**Neurospora crassa rpt-3 (26S protease regulatory subunit 6B) [Q7RVB2]**

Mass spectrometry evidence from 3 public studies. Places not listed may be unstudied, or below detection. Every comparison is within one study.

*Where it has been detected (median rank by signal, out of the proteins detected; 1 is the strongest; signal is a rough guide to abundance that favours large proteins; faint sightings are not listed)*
* conidia — rank 120 of 3600 (1 study)
* mycelium — rank 220 of 3600 (1 study)
* cultured cells — rank 370 of 3200 (2 studies, 260 to 470)